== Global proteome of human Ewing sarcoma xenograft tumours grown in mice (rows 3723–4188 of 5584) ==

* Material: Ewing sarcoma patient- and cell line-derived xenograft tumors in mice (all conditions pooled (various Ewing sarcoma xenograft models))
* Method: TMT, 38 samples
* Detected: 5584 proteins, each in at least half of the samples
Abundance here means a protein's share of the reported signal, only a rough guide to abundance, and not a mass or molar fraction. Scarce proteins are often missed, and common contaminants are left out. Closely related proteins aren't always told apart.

* MRM3	34 ppm
* ATXN3	34 ppm
* DYNLL2	34 ppm
* POLE2	34 ppm
* ATP6V1G1	34 ppm
* PEA15	34 ppm
* SMC5	34 ppm
* CCDC93	34 ppm
* USP8	34 ppm
* SPOUT1	34 ppm
* NSL1	34 ppm
* MEN1	34 ppm
* TIMELESS	34 ppm
* SMN1	34 ppm
* TMEM65	34 ppm
* CPSF4	34 ppm
* UBFD1	33 ppm
* RTN4IP1	33 ppm
* VMA21	33 ppm
* P4HA2	33 ppm
* ATP7A	33 ppm
* PDK1	33 ppm
* GXYLT1	33 ppm
* BNIP1	33 ppm
* MRC2	33 ppm
* CHM	33 ppm
* ERCC3	33 ppm
* ATG16L1	33 ppm
* RIPK1	33 ppm
* MCUR1	33 ppm
* MAPKAPK2	33 ppm
* AUP1	33 ppm
* STX16	33 ppm
* EPDR1	33 ppm
* ASF1A	33 ppm
* ASCC2	33 ppm
* DNAJC17	33 ppm
* RABEP2	33 ppm
* LSM3	33 ppm
* POLDIP2	33 ppm
* MRPS21	33 ppm
* GLE1	33 ppm
* TBC1D10B	33 ppm
* FAM118B	33 ppm
* HEATR5B	33 ppm
* POU2F1	33 ppm
* NFKB2	33 ppm
* H1-1	33 ppm
* TOP3B	33 ppm
* CD46	33 ppm
* NSMCE3	33 ppm
* NCOR2	33 ppm
* CFAP20	33 ppm
* ZDHHC21	33 ppm
* NSD3	33 ppm
* HYI	33 ppm
* PDLIM4	33 ppm
* PARP2	33 ppm
* NKIRAS2	32 ppm
* POLD3	32 ppm
* CAND2	32 ppm
* EBF3	32 ppm
* PNPLA6	32 ppm
* SAP30	32 ppm
* ARHGEF12	32 ppm
* CRADD	32 ppm
* CAMSAP2	32 ppm
* PRKAR2B	32 ppm
* SLC27A3	32 ppm
* SCFD2	32 ppm
* NDUFC2	32 ppm
* MORF4L2	32 ppm
* HEATR6	32 ppm
* H2AC21	32 ppm
* PPIP5K2	32 ppm
* NDUFAB1	32 ppm
* LRRC14	32 ppm
* TIMM23	32 ppm
* FUNDC2	32 ppm
* USP4	32 ppm
* IFIT3	32 ppm
* HAUS3	32 ppm
* ELMOD2	32 ppm
* DVL2	32 ppm
* CDK7	32 ppm
* EIPR1	32 ppm
* PI4KB	32 ppm
* HMG20A	32 ppm
* COA4	32 ppm
* NGDN	32 ppm
* PALM2AKAP2	32 ppm
* PALD1	32 ppm
* MAGT1	32 ppm
* MAP2	32 ppm
* ERLEC1	32 ppm
* TMTC3	32 ppm
* RBMS1	32 ppm
* CALCOCO2	32 ppm
* VAMP3	32 ppm
* HSD17B2	32 ppm
* NNMT	32 ppm
* B4GAT1	32 ppm
* ACSF2	31 ppm
* CHMP3	31 ppm
* GPD1L	31 ppm
* USF1	31 ppm
* IER3IP1	31 ppm
* WNT5A	31 ppm
* ABHD11	31 ppm
* ATP6AP1	31 ppm
* UBE2S	31 ppm
* ANAPC4	31 ppm
* VPS37A	31 ppm
* SRA1	31 ppm
* C2orf49	31 ppm
* TONSL	31 ppm
* GOLT1B	31 ppm
* ERCC6L	31 ppm
* DTD1	31 ppm
* NDUFS6	31 ppm
* GNAQ	31 ppm
* CDC37L1	31 ppm
* FBXO4	31 ppm
* HEXIM1	31 ppm
* TRIM2	31 ppm
* COMMD5	31 ppm
* TOR1B	31 ppm
* MCAT	31 ppm
* SNX7	31 ppm
* TMEM11	31 ppm
* UBL5	31 ppm
* TMEM263	31 ppm
* TUBAL3	31 ppm
* DPY30	31 ppm
* MCFD2	31 ppm
* CUL7	31 ppm
* GLRX5	31 ppm
* GK	31 ppm
* THEM6	31 ppm
* IMP4	31 ppm
* TMEM126A	30 ppm
* RIOX1	30 ppm
* ITGA1	30 ppm
* GINS2	30 ppm
* CNOT2	30 ppm
* STX6	30 ppm
* HOXD13	30 ppm
* TSEN34	30 ppm
* XPO6	30 ppm
* ARPC5L	30 ppm
* NOL8	30 ppm
* USP16	30 ppm
* PI4K2A	30 ppm
* SPAST	30 ppm
* LRRC8A	30 ppm
* COA7	30 ppm
* CEP43	30 ppm
* APOOL	30 ppm
* PAK4	30 ppm
* ACTBL2	30 ppm
* OGFR	30 ppm
* MDP1	30 ppm
* NAT1	30 ppm
* HARS2	30 ppm
* TBC1D13	30 ppm
* EIF2AK4	30 ppm
* SH3KBP1	30 ppm
* ANGEL2	30 ppm
* TIMM21	30 ppm
* NGFR	30 ppm
* CYP2S1	30 ppm
* FABP7	30 ppm
* STAR	30 ppm
* CHEK2	30 ppm
* MBNL1	30 ppm
* ATAD3B	30 ppm
* TDP1	30 ppm
* TTC28	30 ppm
* RRAS	30 ppm
* ALKBH5	30 ppm
* HEBP2	30 ppm
* GLRX	30 ppm
* TASOR	30 ppm
* MRPL21	30 ppm
* OTULIN	30 ppm
* TFDP1	30 ppm
* HAUS8	30 ppm
* TRIM3	30 ppm
* ARFIP2	30 ppm
* XXYLT1	30 ppm
* NDUFB1	30 ppm
* MAGED1	30 ppm
* UAP1L1	30 ppm
* NUDT19	30 ppm
* COMMD2	30 ppm
* OLFM3	30 ppm
* VPS13C	30 ppm
* GNB1L	30 ppm
* GIT2	30 ppm
* CKMT1A	30 ppm
* RSBN1L	30 ppm
* ACBD5	30 ppm
* EIF1AX	30 ppm
* PIK3R4	29 ppm
* ANLN	29 ppm
* ATP2B1	29 ppm
* STK38L	29 ppm
* IKBKG	29 ppm
* MAP7D1	29 ppm
* GFM2	29 ppm
* MBLAC2	29 ppm
* DDHD2	29 ppm
* MTX3	29 ppm
* FIBP	29 ppm
* FBLN2	29 ppm
* SLC30A7	29 ppm
* MOCS2	29 ppm
* ODR4	29 ppm
* FHIP2B	29 ppm
* ECSIT	29 ppm
* TBP	29 ppm
* CMIP	29 ppm
* CNNM4	29 ppm
* FHIP2A	29 ppm
* SLC12A7	29 ppm
* AFG2B	29 ppm
* FBXO44	29 ppm
* ERMP1	29 ppm
* APIP	29 ppm
* TOR3A	29 ppm
* MT-ND1	29 ppm
* AGPAT1	29 ppm
* DES	29 ppm
* CCDC12	29 ppm
* ARL14EP	29 ppm
* UNG	29 ppm
* POLB	29 ppm
* VPS26B	29 ppm
* MPG	29 ppm
* PPP2R5A	29 ppm
* STARD13	29 ppm
* CALCOCO1	29 ppm
* COL21A1	29 ppm
* NOP53	29 ppm
* ANKLE2	29 ppm
* MSMO1	29 ppm
* PAXBP1	29 ppm
* DAP	29 ppm
* AAMDC	29 ppm
* GNL3L	29 ppm
* GEMIN2	29 ppm
* TBC1D9B	29 ppm
* C11orf68	29 ppm
* RNF123	28 ppm
* ADPGK	28 ppm
* MPP1	28 ppm
* KIF13B	28 ppm
* MYO10	28 ppm
* CD63	28 ppm
* FBXO2	28 ppm
* RNF7	28 ppm
* MLF2	28 ppm
* OLFM2	28 ppm
* RDH13	28 ppm
* EP400	28 ppm
* RAPH1	28 ppm
* GM2A	28 ppm
* TRAF6	28 ppm
* CHMP1A	28 ppm
* TFCP2	28 ppm
* DPH2	28 ppm
* MNAT1	28 ppm
* CNOT11	28 ppm
* NELL2	28 ppm
* TRIO	28 ppm
* FHOD1	28 ppm
* TRAF2	28 ppm
* EXOSC4	28 ppm
* OS9	28 ppm
* ANAPC2	28 ppm
* COQ7	28 ppm
* CPPED1	28 ppm
* TBC1D17	28 ppm
* MTSS2	28 ppm
* KHDRBS3	28 ppm
* FAR1	28 ppm
* HMGN4	28 ppm
* MUC5AC	28 ppm
* IRS1	28 ppm
* TCAF1	28 ppm
* UBP1	28 ppm
* NKX2-2	28 ppm
* MTHFR	28 ppm
* CPEB2	28 ppm
* FBXL18	28 ppm
* SCML2	27 ppm
* ATF7IP	27 ppm
* KTI12	27 ppm
* CNPY4	27 ppm
* TIMM9	27 ppm
* MYO1E	27 ppm
* GMPR	27 ppm
* FAM120B	27 ppm
* BABAM2	27 ppm
* P3H3	27 ppm
* RYBP	27 ppm
* TAF5L	27 ppm
* MAP7D2	27 ppm
* WRAP53	27 ppm
* SHPK	27 ppm
* PEX3	27 ppm
* NFYB	27 ppm
* ARMC10	27 ppm
* MRPS6	27 ppm
* LRRC57	27 ppm
* IFI35	27 ppm
* VPS13A	27 ppm
* IRF2BP2	27 ppm
* KIF1B	27 ppm
* SQSTM1	27 ppm
* FLRT2	27 ppm
* PYURF	27 ppm
* KLKB1	27 ppm
* LCLAT1	27 ppm
* APTX	27 ppm
* RRP8	27 ppm
* SCO2	27 ppm
* ATP1B1	27 ppm
* PEX19	27 ppm
* PAK1IP1	27 ppm
* TRAPPC4	27 ppm
* MAP3K7	27 ppm
* DAPK1	27 ppm
* MTIF2	27 ppm
* CDC123	27 ppm
* SCAF1	27 ppm
* MAEA	27 ppm
* NDUFAF7	27 ppm
* RTL8C	27 ppm
* DUS2	27 ppm
* MORC2	27 ppm
* MLKL	27 ppm
* NOPCHAP1	27 ppm
* ARID3A	27 ppm
* SZRD1	26 ppm
* RPL22L1	26 ppm
* CDKN2A	26 ppm
* ARRB1	26 ppm
* GOSR2	26 ppm
* ACAD10	26 ppm
* TERF2	26 ppm
* BLOC1S5	26 ppm
* TRMT11	26 ppm
* GNAI1	26 ppm
* FANCD2	26 ppm
* RAB8B	26 ppm
* SELENOO	26 ppm
* LAMTOR2	26 ppm
* ZNF22	26 ppm
* CCDC59	26 ppm
* PDCD2L	26 ppm
* SLC39A14	26 ppm
* INSR	26 ppm
* MED18	26 ppm
* PDE6D	26 ppm
* CHCHD6	26 ppm
* MRPS28	26 ppm
* MYO19	26 ppm
* CYGB	26 ppm
* INA	26 ppm
* MYH7	26 ppm
* RWDD4	26 ppm
* LRCH3	26 ppm
* RAB11FIP1	26 ppm
* PTPN12	26 ppm
* SLC16A3	26 ppm
* CCND1	26 ppm
* FHL2	26 ppm
* SLC38A10	26 ppm
* SOS1	26 ppm
* TNNI2	26 ppm
* CDC42BPA	26 ppm
* AK6	26 ppm
* PRPF38B	26 ppm
* ZMYM4	26 ppm
* PRPF39	25 ppm
* RPIA	25 ppm
* MZT2B	25 ppm
* RB1CC1	25 ppm
* IQGAP3	25 ppm
* RFX1	25 ppm
* DOLPP1	25 ppm
* SLC29A1	25 ppm
* GTF2H3	25 ppm
* E2F4	25 ppm
* GATC	25 ppm
* NCAPH2	25 ppm
* PHF2	25 ppm
* MED27	25 ppm
* CHUK	25 ppm
* SUGCT	25 ppm
* BCL7C	25 ppm
* MARK3	25 ppm
* CNOT6L	25 ppm
* DSCC1	25 ppm
* SMC6	25 ppm
* YTHDF3	25 ppm
* POLR3D	25 ppm
* CARD11	25 ppm
* MYH8	25 ppm
* RFK	25 ppm
* B3GLCT	25 ppm
* PVR	25 ppm
* PRELP	25 ppm
* PRNP	25 ppm
* GOPC	25 ppm
* POGLUT1	25 ppm
* UACA	25 ppm
* MRPS33	25 ppm
* ISY1	25 ppm
* AIDA	25 ppm
* STK11IP	25 ppm
* TMEM230	25 ppm
* NECAP1	25 ppm
* MRPL16	25 ppm
* FAM118A	25 ppm
* RNASET2	25 ppm
* DHRS1	25 ppm
* NCBP2	25 ppm
* L1RE1	25 ppm
* SARDH	24 ppm
* RPP25	24 ppm
* ZNF346	24 ppm
* ABI2	24 ppm
* PPP2R5C	24 ppm
* PTPN2	24 ppm
* SPTA1	24 ppm
* TRAFD1	24 ppm
* NUSAP1	24 ppm
* PRRC2B	24 ppm
* TAF8	24 ppm
* LYPLAL1	24 ppm
* VEZF1	24 ppm
* YIPF3	24 ppm
* CMPK2	24 ppm
* CHMP6	24 ppm
* HTRA2	24 ppm
* MYOZ1	24 ppm
* C8orf82	24 ppm
* CRABP2	24 ppm
* TOLLIP	24 ppm
* COMMD3	24 ppm
* NSUN4	24 ppm
* ARHGAP18	24 ppm
* CLVS2	24 ppm
* DCTD	24 ppm
* DSN1	24 ppm
* F8A1	24 ppm
* RNF114	24 ppm
* TBC1D24	24 ppm
* GTPBP3	24 ppm
* PPP4R3B	24 ppm
* CENPB	24 ppm
* KAT2A	24 ppm
* VARS2	24 ppm
* BCHE	24 ppm